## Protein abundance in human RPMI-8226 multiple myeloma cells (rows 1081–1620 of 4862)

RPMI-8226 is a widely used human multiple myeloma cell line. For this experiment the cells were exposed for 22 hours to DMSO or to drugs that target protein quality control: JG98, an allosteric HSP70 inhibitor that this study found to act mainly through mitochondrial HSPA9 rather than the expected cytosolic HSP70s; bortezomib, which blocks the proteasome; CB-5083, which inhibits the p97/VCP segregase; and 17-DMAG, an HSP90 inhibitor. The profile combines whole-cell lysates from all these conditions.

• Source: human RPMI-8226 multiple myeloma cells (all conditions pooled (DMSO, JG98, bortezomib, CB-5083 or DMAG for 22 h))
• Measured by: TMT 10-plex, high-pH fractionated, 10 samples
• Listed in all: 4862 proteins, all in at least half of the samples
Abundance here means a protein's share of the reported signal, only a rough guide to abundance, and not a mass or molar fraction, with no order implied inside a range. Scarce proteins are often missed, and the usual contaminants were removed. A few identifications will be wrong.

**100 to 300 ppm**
{"gene name": "AARSD1", "accession": "Q9BTE6"}
{"gene name": "AATF", "accession": "Q9NY61"}
{"gene name": "ABCF3", "accession": "Q9NUQ8"}
{"gene name": "ABHD14B", "accession": "Q96IU4"}
{"gene name": "ACAT2", "accession": "Q9BWD1"}
{"gene name": "ACOT7", "accession": "O00154"}
{"gene name": "ACOT9", "accession": "Q9Y305"}
{"gene name": "ACSL4", "accession": "O60488"}
{"gene name": "ADA", "accession": "P00813"}
{"gene name": "ADAM10", "accession": "O14672"}
{"gene name": "ADH5", "accession": "P11766"}
{"gene name": "ADI1", "accession": "Q9BV57"}
{"gene name": "ADNP", "accession": "Q9H2P0"}
{"gene name": "ADRM1", "accession": "Q16186"}
{"gene name": "ADSS2", "accession": "P30520"}
{"gene name": "AGPS", "accession": "O00116"}
{"gene name": "AIP", "accession": "O00170"}
{"gene name": "AKAP9", "accession": "Q99996"}
{"gene name": "AKR1B1", "accession": "P15121"}
{"gene name": "ALG5", "accession": "Q9Y673"}
{"gene name": "ALKBH5", "accession": "Q6P6C2"}
{"gene name": "ANKHD1", "accession": "Q8IWZ3"}
{"gene name": "ANP32B", "accession": "Q92688"}
{"gene name": "ANXA4", "accession": "P09525"}
{"gene name": "AP2A1", "accession": "O95782"}
{"gene name": "AP3D1", "accession": "O14617"}
{"gene name": "APBB1IP", "accession": "Q7Z5R6"}
{"gene name": "APMAP", "accession": "Q9HDC9"}
{"gene name": "APOL2", "accession": "Q9BQE5"}
{"gene name": "ARFGAP3", "accession": "Q9NP61"}
{"gene name": "ARHGAP45", "accession": "Q92619"}
{"gene name": "ARHGEF1", "accession": "Q92888"}
{"gene name": "ARL6IP5", "accession": "O75915"}
{"gene name": "ARL8B", "accession": "Q9NVJ2"}
{"gene name": "ARPC3", "accession": "O15145"}
{"gene name": "ARPC5", "accession": "O15511"}
{"gene name": "ASMTL", "accession": "O95671"}
{"gene name": "ASPSCR1", "accession": "Q9BZE9"}
{"gene name": "ATG3", "accession": "Q9NT62"}
{"gene name": "ATP1B3", "accession": "P54709"}
{"gene name": "ATP5F1D", "accession": "P30049"}
{"gene name": "ATP5IF1", "accession": "Q9UII2"}
{"gene name": "ATP5MF", "accession": "P56134"}
{"gene name": "ATP5MG", "accession": "O75964"}
{"gene name": "ATP6V1B2", "accession": "P21281"}
{"gene name": "ATP6V1C1", "accession": "P21283"}
{"gene name": "ATP6V1E1", "accession": "P36543"}
{"gene name": "B2M", "accession": "P61769"}
{"gene name": "BAG3", "accession": "O95817"}
{"gene name": "BLMH", "accession": "Q13867"}
{"gene name": "BMS1", "accession": "Q14692"}
{"gene name": "BRD4", "accession": "O60885"}
{"gene name": "BSG", "accession": "P35613"}
{"gene name": "BST2", "accession": "Q10589"}
{"gene name": "BTF3", "accession": "P20290"}
{"gene name": "BTK", "accession": "Q06187"}
{"gene name": "BUD31", "accession": "P41223"}
{"gene name": "C4B/C4A", "accession": "P0C0L5"}
{"gene name": "C9orf78", "accession": "Q9NZ63"}
{"gene name": "CAPN1", "accession": "P07384"}
{"gene name": "CASP1", "accession": "P29466"}
{"gene name": "CASP8", "accession": "Q14790"}
{"gene name": "CAT", "accession": "P04040"}
{"gene name": "CCDC86", "accession": "Q9H6F5"}
{"gene name": "CCDC88B", "accession": "A6NC98"}
{"gene name": "CD59", "accession": "P13987"}
{"gene name": "CD74", "accession": "P04233"}
{"gene name": "CHAMP1", "accession": "Q96JM3"}
{"gene name": "CHCHD2/CHCHD2P9", "accession": "Q9Y6H1"}
{"gene name": "CHD1", "accession": "O14646"}
{"gene name": "CHID1", "accession": "Q9BWS9"}
{"gene name": "CHMP2A", "accession": "O43633"}
{"gene name": "CIAPIN1", "accession": "Q6FI81"}
{"gene name": "CISD1", "accession": "Q9NZ45"}
{"gene name": "CISD2", "accession": "Q8N5K1"}
{"gene name": "CLASP1", "accession": "Q7Z460"}
{"gene name": "CLCC1", "accession": "Q96S66"}
{"gene name": "CLNS1A", "accession": "P54105"}
{"gene name": "CLTA", "accession": "P09496"}
{"gene name": "CLUH", "accession": "O75153"}
{"gene name": "CMPK1", "accession": "P30085"}
{"gene name": "CMSS1", "accession": "Q9BQ75"}
{"gene name": "COA6", "accession": "Q5JTJ3"}
{"gene name": "COPS2", "accession": "P61201"}
{"gene name": "COPS3", "accession": "Q9UNS2"}
{"gene name": "COPS4", "accession": "Q9BT78"}
{"gene name": "CPSF7", "accession": "Q8N684"}
{"gene name": "CPT2", "accession": "P23786"}
{"gene name": "CRELD2", "accession": "Q6UXH1"}
{"gene name": "CRIP1", "accession": "P50238"}
{"gene name": "CRNKL1", "accession": "Q9BZJ0"}
{"gene name": "CSNK2A1/CSNK2A3", "accession": "P68400"}
{"gene name": "CSNK2B", "accession": "P67870"}
{"gene name": "CTCF", "accession": "P49711"}
{"gene name": "CTNNA1", "accession": "P35221"}
{"gene name": "CTNNBL1", "accession": "Q8WYA6"}
{"gene name": "CTR9", "accession": "Q6PD62"}
{"gene name": "CTSS", "accession": "P25774"}
{"gene name": "CUTA", "accession": "O60888"}
{"gene name": "CYBB", "accession": "P04839"}
{"gene name": "CYC1", "accession": "P08574"}
{"gene name": "CYFIP1", "accession": "Q7L576"}
{"gene name": "CZIB", "accession": "Q9NWV4"}
{"gene name": "DARS2", "accession": "Q6PI48"}
{"gene name": "DCXR", "accession": "Q7Z4W1"}
{"gene name": "DDI2", "accession": "Q5TDH0"}
{"gene name": "DDRGK1", "accession": "Q96HY6"}
{"gene name": "DDT/DDTL", "accession": "P30046"}
{"gene name": "DDX24", "accession": "Q9GZR7"}
{"gene name": "DDX41", "accession": "Q9UJV9"}
{"gene name": "DDX42", "accession": "Q86XP3"}
{"gene name": "DDX54", "accession": "Q8TDD1"}
{"gene name": "DDX56", "accession": "Q9NY93"}
{"gene name": "DEF6", "accession": "Q9H4E7"}
{"gene name": "DENND4A", "accession": "Q7Z401"}
{"gene name": "DENR", "accession": "O43583"}
{"gene name": "DFFA", "accession": "O00273"}
{"gene name": "DHODH", "accession": "Q02127"}
{"gene name": "DHX29", "accession": "Q7Z478"}
{"gene name": "DHX36", "accession": "Q9H2U1"}
{"gene name": "DIDO1", "accession": "Q9BTC0"}
{"gene name": "DIS3", "accession": "Q9Y2L1"}
{"gene name": "DLST", "accession": "P36957"}
{"gene name": "DMD", "accession": "P11532"}
{"gene name": "DNAJC10", "accession": "Q8IXB1"}
{"gene name": "DNAJC11", "accession": "Q9NVH1"}
{"gene name": "DNAJC19", "accession": "Q96DA6"}
{"gene name": "DNAJC3", "accession": "Q13217"}
{"gene name": "DNM1L", "accession": "O00429"}
{"gene name": "DNTTIP2", "accession": "Q5QJE6"}
{"gene name": "DOCK2", "accession": "Q92608"}
{"gene name": "DPYSL3", "accession": "Q14195"}
{"gene name": "DSG2", "accession": "Q14126"}
{"gene name": "DTYMK", "accession": "P23919"}
{"gene name": "DYNC1LI1", "accession": "Q9Y6G9"}
{"gene name": "EBNA1BP2", "accession": "Q99848"}
{"gene name": "ECI1", "accession": "P42126"}
{"gene name": "ECPAS", "accession": "Q5VYK3"}
{"gene name": "EEF1E1", "accession": "O43324"}
{"gene name": "EEF2K", "accession": "O00418"}
{"gene name": "EFHD2", "accession": "Q96C19"}
{"gene name": "EHD1", "accession": "Q9H4M9"}
{"gene name": "EHD4", "accession": "Q9H223"}
{"gene name": "EIF1", "accession": "P41567"}
{"gene name": "EIF2B1", "accession": "Q14232"}
{"gene name": "EIF2B3", "accession": "Q9NR50"}
{"gene name": "EIF3K", "accession": "Q9UBQ5"}
{"gene name": "EIF4E", "accession": "P06730"}
{"gene name": "EIF6", "accession": "P56537"}
{"gene name": "ELAC2", "accession": "Q9BQ52"}
{"gene name": "ELOA", "accession": "Q14241"}
{"gene name": "ELOC", "accession": "Q15369"}
{"gene name": "EMC1", "accession": "Q8N766"}
{"gene name": "EML4", "accession": "Q9HC35"}
{"gene name": "EPHX1", "accession": "P07099"}
{"gene name": "ERGIC1", "accession": "Q969X5"}
{"gene name": "ERGIC3", "accession": "Q9Y282"}
{"gene name": "ERO1A", "accession": "Q96HE7"}
{"gene name": "ESD", "accession": "P10768"}
{"gene name": "EXOSC10", "accession": "Q01780"}
{"gene name": "F11R", "accession": "Q9Y624"}
{"gene name": "FAHD2A/FAHD2B", "accession": "Q96GK7"}
{"gene name": "FAM107B", "accession": "Q9H098"}
{"gene name": "FAM114A2", "accession": "Q9NRY5"}
{"gene name": "FAM136A", "accession": "Q96C01"}
{"gene name": "FANCI", "accession": "Q9NVI1"}
{"gene name": "FIP1L1", "accession": "Q6UN15"}
{"gene name": "FKBP11", "accession": "Q9NYL4"}
{"gene name": "FKBP1A", "accession": "P62942"}
{"gene name": "FKBP8", "accession": "Q14318"}
{"gene name": "FLOT1", "accession": "O75955"}
{"gene name": "FLOT2", "accession": "Q14254"}
{"gene name": "FMR1", "accession": "Q06787"}
{"gene name": "GAGE12I/GAGE12G/GAGE12F/…", "accession": "P0CL82"}
{"gene name": "GAGE2D/GAGE2A/GAGE2B/…", "accession": "Q9UEU5"}
{"gene name": "GAR1", "accession": "Q9NY12"}
{"gene name": "GCDH", "accession": "Q92947"}
{"gene name": "GFUS", "accession": "Q13630"}
{"gene name": "GGT1/GGT3P/GGT2P", "accession": "P19440"}
{"gene name": "GLRX", "accession": "P35754"}
{"gene name": "GLRX3", "accession": "O76003"}
{"gene name": "GNAI2", "accession": "P04899"}
{"gene name": "GNAS", "accession": "P63092"}
{"gene name": "GNG5", "accession": "P63218"}
{"gene name": "GNL1", "accession": "P36915"}
{"gene name": "GNPDA1", "accession": "P46926"}
{"gene name": "GOLIM4", "accession": "O00461"}
{"gene name": "GOT1", "accession": "P17174"}
{"gene name": "GPD1", "accession": "P21695"}
{"gene name": "GPKOW", "accession": "Q92917"}
{"gene name": "GRIPAP1", "accession": "Q4V328"}
{"gene name": "GRPEL1", "accession": "Q9HAV7"}
{"gene name": "GSR", "accession": "P00390"}
{"gene name": "GSS", "accession": "P48637"}
{"gene name": "GTF2F2", "accession": "P13984"}
{"gene name": "GUK1", "accession": "Q16774"}
{"gene name": "GUSB", "accession": "P08236"}
{"gene name": "H1-0", "accession": "P07305"}
{"gene name": "H1-2", "accession": "P16403"}
{"gene name": "HCCS", "accession": "P53701"}
{"gene name": "HGS", "accession": "O14964"}
{"gene name": "HIBCH", "accession": "Q6NVY1"}
{"gene name": "HIRIP3", "accession": "Q9BW71"}
{"gene name": "HLA-C", "accession": "P10321"}
{"gene name": "HM13", "accession": "Q8TCT9"}
{"gene name": "HMGA1", "accession": "P17096"}
{"gene name": "HMGCS1", "accession": "Q01581"}
{"gene name": "HNRNPH2", "accession": "P55795"}
{"gene name": "HOOK1", "accession": "Q9UJC3"}
{"gene name": "HSPA13", "accession": "P48723"}
{"gene name": "HSPA14", "accession": "Q0VDF9"}
{"gene name": "ICAM3", "accession": "P32942"}
{"gene name": "IDH3B", "accession": "O43837"}
{"gene name": "IGBP1", "accession": "P78318"}
{"gene name": "ILF2", "accession": "Q12905"}
{"gene name": "IMPDH1", "accession": "P20839"}
{"gene name": "IRF2BP2", "accession": "Q7Z5L9"}
{"gene name": "ISG15", "accession": "P05161"}
{"gene name": "ISG20", "accession": "Q96AZ6"}
{"gene name": "IST1", "accession": "P53990"}
{"gene name": "ITPA", "accession": "Q9BY32"}
{"gene name": "JCHAIN", "accession": "P01591"}
{"gene name": "JPT2", "accession": "Q9H910"}
{"gene name": "KIF11", "accession": "P52732"}
{"gene name": "KIF2A", "accession": "O00139"}
{"gene name": "KIF2C", "accession": "Q99661"}
{"gene name": "KIF4A", "accession": "O95239"}
{"gene name": "KLC1", "accession": "Q07866"}
{"gene name": "KPNA6", "accession": "O60684"}
{"gene name": "KRI1", "accession": "Q8N9T8"}
{"gene name": "KRR1", "accession": "Q13601"}
{"gene name": "KRT18", "accession": "P05783"}
{"gene name": "LARP4", "accession": "Q71RC2"}
{"gene name": "LARP4B", "accession": "Q92615"}
{"gene name": "LBR", "accession": "Q14739"}
{"gene name": "LGALS9", "accession": "O00182"}
{"gene name": "LRPAP1", "accession": "P30533"}
{"gene name": "LSG1", "accession": "Q9H089"}
{"gene name": "LSS", "accession": "P48449"}
{"gene name": "LYAR", "accession": "Q9NX58"}
{"gene name": "MACROD1", "accession": "Q9BQ69"}
{"gene name": "MAD1L1", "accession": "Q9Y6D9"}
{"gene name": "MAGED2", "accession": "Q9UNF1"}
{"gene name": "MAGOH", "accession": "P61326"}
{"gene name": "MAN2A1", "accession": "Q16706"}
{"gene name": "MARCKS", "accession": "P29966"}
{"gene name": "MAT2B", "accession": "Q9NZL9"}
{"gene name": "MBD2", "accession": "Q9UBB5"}
{"gene name": "MCTS1", "accession": "Q9ULC4"}
{"gene name": "MESD", "accession": "Q14696"}
{"gene name": "MIA2", "accession": "Q96PC5"}
{"gene name": "MICOS13", "accession": "Q5XKP0"}
{"gene name": "MIF", "accession": "P14174"}
{"gene name": "MMAB", "accession": "Q96EY8"}
{"gene name": "MMUT", "accession": "P22033"}
{"gene name": "MRPL1", "accession": "Q9BYD6"}
{"gene name": "MRPL12", "accession": "P52815"}
{"gene name": "MRPL15", "accession": "Q9P015"}
{"gene name": "MRPL3", "accession": "P09001"}
{"gene name": "MRPL47", "accession": "Q9HD33"}
{"gene name": "MRPS9", "accession": "P82933"}
{"gene name": "MTCH2", "accession": "Q9Y6C9"}
{"gene name": "MTHFD1L", "accession": "Q6UB35"}
{"gene name": "MTHFD2", "accession": "P13995"}
{"gene name": "MTR", "accession": "Q99707"}
{"gene name": "MYCBP", "accession": "Q99417"}
{"gene name": "MYG1", "accession": "Q9HB07"}
{"gene name": "NACA", "accession": "Q13765"}
{"gene name": "NAXE", "accession": "Q8NCW5"}
{"gene name": "NBN", "accession": "O60934"}
{"gene name": "NCF4", "accession": "Q15080"}
{"gene name": "NCLN", "accession": "Q969V3"}
{"gene name": "NCOA5", "accession": "Q9HCD5"}
{"gene name": "NDC1", "accession": "Q9BTX1"}
{"gene name": "NDC80", "accession": "O14777"}
{"gene name": "NDUFA4", "accession": "O00483"}
{"gene name": "NDUFA9", "accession": "Q16795"}
{"gene name": "NDUFB9", "accession": "Q9Y6M9"}
{"gene name": "NDUFS3", "accession": "O75489"}
{"gene name": "NDUFS4", "accession": "O43181"}
{"gene name": "NDUFS7", "accession": "O75251"}
{"gene name": "NDUFS8", "accession": "O00217"}
{"gene name": "NDUFV2", "accession": "P19404"}
{"gene name": "NENF", "accession": "Q9UMX5"}
{"gene name": "NFS1", "accession": "Q9Y697"}
{"gene name": "NHERF1", "accession": "O14745"}
{"gene name": "NHP2", "accession": "Q9NX24"}
{"gene name": "NIBAN2", "accession": "Q96TA1"}
{"gene name": "NIFK", "accession": "Q9BYG3"}
{"gene name": "NKRF", "accession": "O15226"}
{"gene name": "NOB1", "accession": "Q9ULX3"}
{"gene name": "NOC2L", "accession": "Q9Y3T9"}
{"gene name": "NOL7", "accession": "Q9UMY1"}
{"gene name": "NOP16", "accession": "Q9Y3C1"}
{"gene name": "NRDC", "accession": "O43847"}
{"gene name": "NSUN5", "accession": "Q96P11"}
{"gene name": "NTMT1", "accession": "Q9BV86"}
{"gene name": "NUBP1", "accession": "P53384"}
{"gene name": "NUDT21", "accession": "O43809"}
{"gene name": "NUP155", "accession": "O75694"}
{"gene name": "NUP205", "accession": "Q92621"}
{"gene name": "NUP62", "accession": "P37198"}
{"gene name": "NUP88", "accession": "Q99567"}
{"gene name": "NXF1", "accession": "Q9UBU9"}
{"gene name": "OAS1", "accession": "P00973"}
{"gene name": "OCIAD1", "accession": "Q9NX40"}
{"gene name": "OGA", "accession": "O60502"}
{"gene name": "OS9", "accession": "Q13438"}
{"gene name": "OSBP", "accession": "P22059"}
{"gene name": "OTUB1", "accession": "Q96FW1"}
{"gene name": "PAFAH1B1", "accession": "P43034"}
{"gene name": "PAPSS1", "accession": "O43252"}
{"gene name": "PARN", "accession": "O95453"}
{"gene name": "PBXIP1", "accession": "Q96AQ6"}
{"gene name": "PDCD5", "accession": "O14737"}
{"gene name": "PDS5B", "accession": "Q9NTI5"}
{"gene name": "PDXK", "accession": "O00764"}
{"gene name": "PEA15", "accession": "Q15121"}
{"gene name": "PEX19", "accession": "P40855"}
{"gene name": "PFDN4", "accession": "Q9NQP4"}
{"gene name": "PFDN6", "accession": "O15212"}
{"gene name": "PGAM5", "accession": "Q96HS1"}
{"gene name": "PGLS", "accession": "O95336"}
{"gene name": "PGM1", "accession": "P36871"}
{"gene name": "PHF6", "accession": "Q8IWS0"}
{"gene name": "PIN1", "accession": "Q13526"}
{"gene name": "PIP4K2A", "accession": "P48426"}
{"gene name": "PLA2G4A", "accession": "P47712"}
{"gene name": "PLOD1", "accession": "Q02809"}
{"gene name": "PNKP", "accession": "Q96T60"}
{"gene name": "PNO1", "accession": "Q9NRX1"}
{"gene name": "POGZ", "accession": "Q7Z3K3"}
{"gene name": "POLDIP3", "accession": "Q9BY77"}
{"gene name": "POLR1A", "accession": "O95602"}
{"gene name": "POLR2A", "accession": "P24928"}
{"gene name": "POR", "accession": "P16435"}
{"gene name": "PPAN", "accession": "Q9NQ55"}
{"gene name": "PPAT", "accession": "Q06203"}
{"gene name": "PPIE", "accession": "Q9UNP9"}
{"gene name": "PPIL1", "accession": "Q9Y3C6"}
{"gene name": "PPIP5K2", "accession": "O43314"}
{"gene name": "PPME1", "accession": "Q9Y570"}
{"gene name": "PPP1R12A", "accession": "O14974"}
{"gene name": "PPP5C", "accession": "P53041"}
{"gene name": "PPP6C", "accession": "O00743"}
{"gene name": "PPP6R1", "accession": "Q9UPN7"}
{"gene name": "PPP6R3", "accession": "Q5H9R7"}
{"gene name": "PQBP1", "accession": "O60828"}
{"gene name": "PRDX3", "accession": "P30048"}
{"gene name": "PREB", "accession": "Q9HCU5"}
{"gene name": "PRKACA", "accession": "P17612"}
{"gene name": "PRKAR1A", "accession": "P10644"}
{"gene name": "PRKAR2A", "accession": "P13861"}
{"gene name": "PRMT5", "accession": "O14744"}
{"gene name": "PRP4K", "accession": "Q13523"}
{"gene name": "PRPF31", "accession": "Q8WWY3"}
{"gene name": "PRPS1", "accession": "P60891"}
{"gene name": "PSMB2", "accession": "P49721"}
{"gene name": "PSPC1", "accession": "Q8WXF1"}
{"gene name": "PSPH", "accession": "P78330"}
{"gene name": "PTPN1", "accession": "P18031"}
{"gene name": "PTPN11", "accession": "Q06124"}
{"gene name": "PUM1", "accession": "Q14671"}
{"gene name": "PUM3", "accession": "Q15397"}
{"gene name": "PURB", "accession": "Q96QR8"}
{"gene name": "PYCR1", "accession": "P32322"}
{"gene name": "PYCR2", "accession": "Q96C36"}
{"gene name": "PYGB", "accession": "P11216"}
{"gene name": "PYM1", "accession": "Q9BRP8"}
{"gene name": "QPRT", "accession": "Q15274"}
{"gene name": "QRICH1", "accession": "Q2TAL8"}
{"gene name": "RAB1B/RAB1C", "accession": "Q9H0U4"}
{"gene name": "RAB21", "accession": "Q9UL25"}
{"gene name": "RAB2A", "accession": "P61019"}
{"gene name": "RAB35", "accession": "Q15286"}
{"gene name": "RAB3GAP1", "accession": "Q15042"}
{"gene name": "RAD21", "accession": "O60216"}
{"gene name": "RASAL3", "accession": "Q86YV0"}
{"gene name": "RAVER1", "accession": "Q8IY67"}
{"gene name": "RBBP4", "accession": "Q09028"}
{"gene name": "RBM15", "accession": "Q96T37"}
{"gene name": "RBM26", "accession": "Q5T8P6"}
{"gene name": "RBM27", "accession": "Q9P2N5"}
{"gene name": "RBM4", "accession": "Q9BWF3"}
{"gene name": "RCN1", "accession": "Q15293"}
{"gene name": "RCN2", "accession": "Q14257"}
{"gene name": "RCSD1", "accession": "Q6JBY9"}
{"gene name": "RELA", "accession": "Q04206"}
{"gene name": "REXO4", "accession": "Q9GZR2"}
{"gene name": "RFC3", "accession": "P40938"}
{"gene name": "RFC5", "accession": "P40937"}
{"gene name": "RHOG", "accession": "P84095"}
{"gene name": "RIF1", "accession": "Q5UIP0"}
{"gene name": "RNF20", "accession": "Q5VTR2"}
{"gene name": "RNF213", "accession": "Q63HN8"}
{"gene name": "RNPS1", "accession": "Q15287"}
{"gene name": "RPAP3", "accession": "Q9H6T3"}
{"gene name": "RPL29", "accession": "P47914"}
{"gene name": "RPL35", "accession": "P42766"}
{"gene name": "RPL37", "accession": "P61927"}
{"gene name": "RPL38", "accession": "P63173"}
{"gene name": "RPRD1A", "accession": "Q96P16"}
{"gene name": "RPRD1B", "accession": "Q9NQG5"}
{"gene name": "RPRD2", "accession": "Q5VT52"}
{"gene name": "RPS26/RPS26P11", "accession": "P62854"}
{"gene name": "RPS27", "accession": "P42677"}
{"gene name": "RPS29", "accession": "P62273"}
{"gene name": "RRP1", "accession": "P56182"}
{"gene name": "RRP15", "accession": "Q9Y3B9"}
{"gene name": "RRP1B", "accession": "Q14684"}
{"gene name": "RSRC2", "accession": "Q7L4I2"}
{"gene name": "RUFY1", "accession": "Q96T51"}
{"gene name": "S100A10", "accession": "P60903"}
{"gene name": "S100A6", "accession": "P06703"}
{"gene name": "SACM1L", "accession": "Q9NTJ5"}
{"gene name": "SAE1", "accession": "Q9UBE0"}
{"gene name": "SAFB2", "accession": "Q14151"}
{"gene name": "SAMD9L", "accession": "Q8IVG5"}
{"gene name": "SAMM50", "accession": "Q9Y512"}
{"gene name": "SAR1A", "accession": "Q9NR31"}
{"gene name": "SARDH", "accession": "Q9UL12"}
{"gene name": "SCFD1", "accession": "Q8WVM8"}
{"gene name": "SEC13", "accession": "P55735"}
{"gene name": "SEC16A", "accession": "O15027"}
{"gene name": "SEC62", "accession": "Q99442"}
{"gene name": "SEL1L", "accession": "Q9UBV2"}
{"gene name": "SELENOF", "accession": "O60613"}
{"gene name": "SEPTIN2", "accession": "Q15019"}
{"gene name": "SERPINB1", "accession": "P30740"}
{"gene name": "SERPINB6", "accession": "P35237"}
{"gene name": "SERPINH1", "accession": "P50454"}
{"gene name": "SF3B6", "accession": "Q9Y3B4"}
{"gene name": "SH3GL1", "accession": "Q99961"}
{"gene name": "SHC1", "accession": "P29353"}
{"gene name": "SIN3A", "accession": "Q96ST3"}
{"gene name": "SKIC3", "accession": "Q6PGP7"}
{"gene name": "SKIC8", "accession": "Q9GZS3"}
{"gene name": "SLC16A1", "accession": "P53985"}
{"gene name": "SLC1A5", "accession": "Q15758"}
{"gene name": "SLC25A13", "accession": "Q9UJS0"}
{"gene name": "SLC25A20", "accession": "O43772"}
{"gene name": "SLC25A22", "accession": "Q9H936"}
{"gene name": "SLC25A24", "accession": "Q6NUK1"}
{"gene name": "SLC4A1AP", "accession": "Q9BWU0"}
{"gene name": "SLC7A5", "accession": "Q01650"}
{"gene name": "SMAP", "accession": "O00193"}
{"gene name": "SMARCB1", "accession": "Q12824"}
{"gene name": "SMARCE1", "accession": "Q969G3"}
{"gene name": "SMNDC1", "accession": "O75940"}
{"gene name": "SMU1", "accession": "Q2TAY7"}
{"gene name": "SNAP23", "accession": "O00161"}
{"gene name": "SNRNP40", "accession": "Q96DI7"}
{"gene name": "SNRPA", "accession": "P09012"}
{"gene name": "SNRPG/SNRPGP15", "accession": "P62308"}
{"gene name": "SOD2", "accession": "P04179"}
{"gene name": "SORD", "accession": "Q00796"}
{"gene name": "SP100", "accession": "P23497"}
{"gene name": "SPAG9", "accession": "O60271"}
{"gene name": "SPCS2", "accession": "Q15005"}
{"gene name": "SRGAP2/SRGAP2B/SRGAP2C", "accession": "O75044"}
{"gene name": "SRI", "accession": "P30626"}
{"gene name": "SRM", "accession": "P19623"}
{"gene name": "SRP19", "accession": "P09132"}
{"gene name": "SRRM1", "accession": "Q8IYB3"}
{"gene name": "SRSF10", "accession": "O75494"}
{"gene name": "SRSF2", "accession": "Q01130"}
{"gene name": "SRSF4", "accession": "Q08170"}
{"gene name": "SRSF5", "accession": "Q13243"}
{"gene name": "SSR1", "accession": "P43307"}
{"gene name": "STAU1", "accession": "O95793"}
{"gene name": "STT3B", "accession": "Q8TCJ2"}
{"gene name": "STUB1", "accession": "Q9UNE7"}
{"gene name": "STX4", "accession": "Q12846"}
{"gene name": "SUCLG1", "accession": "P53597"}
{"gene name": "SUMF2", "accession": "Q8NBJ7"}
{"gene name": "SUMO2", "accession": "P61956"}
{"gene name": "SUN2", "accession": "Q9UH99"}
{"gene name": "SURF6", "accession": "O75683"}
{"gene name": "SYNE3", "accession": "Q6ZMZ3"}
{"gene name": "TAP1", "accession": "Q03518"}
{"gene name": "TARS2", "accession": "Q9BW92"}
{"gene name": "TBC1D15", "accession": "Q8TC07"}
{"gene name": "TBCB", "accession": "Q99426"}
{"gene name": "TBL3", "accession": "Q12788"}
{"gene name": "TFAM", "accession": "Q00059"}
{"gene name": "THOC1", "accession": "Q96FV9"}
{"gene name": "THUMPD1", "accession": "Q9NXG2"}
{"gene name": "THYN1", "accession": "Q9P016"}
{"gene name": "TIAL1", "accession": "Q01085"}
{"gene name": "TIMM8A", "accession": "O60220"}
{"gene name": "TIPRL", "accession": "O75663"}
{"gene name": "TMA16", "accession": "Q96EY4"}
{"gene name": "TMEM209", "accession": "Q96SK2"}
{"gene name": "TNS3", "accession": "Q68CZ2"}
{"gene name": "TRMT1", "accession": "Q9NXH9"}
{"gene name": "TRMT1L", "accession": "Q7Z2T5"}
{"gene name": "TSN", "accession": "Q15631"}
{"gene name": "TSPY3/TSPY2/TSPY10/…", "accession": "P0CV98"}
{"gene name": "TST", "accession": "Q16762"}
{"gene name": "TTC4", "accession": "O95801"}
{"gene name": "TUBA4A", "accession": "P68366"}
{"gene name": "TUBB8/TUBB8B", "accession": "Q3ZCM7"}
{"gene name": "TWF2", "accession": "Q6IBS0"}
{"gene name": "TXLNG", "accession": "Q9NUQ3"}
{"gene name": "TXNDC12", "accession": "O95881"}
{"gene name": "TXNDC17", "accession": "Q9BRA2"}
{"gene name": "UAP1", "accession": "Q16222"}
{"gene name": "UBE2I", "accession": "P63279"}
{"gene name": "UBE2K", "accession": "P61086"}
{"gene name": "UBE2L6", "accession": "O14933"}
{"gene name": "UBE2M", "accession": "P61081"}
{"gene name": "UBE2V2", "accession": "Q15819"}
{"gene name": "UBXN4", "accession": "Q92575"}
{"gene name": "UFC1", "accession": "Q9Y3C8"}
{"gene name": "UFL1", "accession": "O94874"}
{"gene name": "UGP2", "accession": "Q16851"}
{"gene name": "UHRF1", "accession": "Q96T88"}
{"gene name": "UQCRFS1/UQCRFS1P1", "accession": "P47985"}
{"gene name": "UROD", "accession": "P06132"}
{"gene name": "USP15", "accession": "Q9Y4E8"}
{"gene name": "USP8", "accession": "P40818"}
{"gene name": "UTP11", "accession": "Q9Y3A2"}
{"gene name": "VAPB", "accession": "O95292"}
{"gene name": "VPS13C", "accession": "Q709C8"}
{"gene name": "VPS35", "accession": "Q96QK1"}
{"gene name": "VPS4B", "accession": "O75351"}
{"gene name": "WAS", "accession": "P42768"}
{"gene name": "WASF2", "accession": "Q9Y6W5"}
{"gene name": "WDR33", "accession": "Q9C0J8"}
{"gene name": "WDR74", "accession": "Q6RFH5"}
{"gene name": "XRN1", "accession": "Q8IZH2"}
{"gene name": "YKT6", "accession": "O15498"}
{"gene name": "YTHDF2", "accession": "Q9Y5A9"}
{"gene name": "YY1", "accession": "P25490"}
{"gene name": "ZFR", "accession": "Q96KR1"}
{"gene name": "ZMPSTE24", "accession": "O75844"}
{"gene name": "ZNF598", "accession": "Q86UK7"}
{"gene name": "ZNF638", "accession": "Q14966"}
{"gene name": "ZPR1", "accession": "O75312"}
{"gene name": "ZW10", "accession": "O43264"}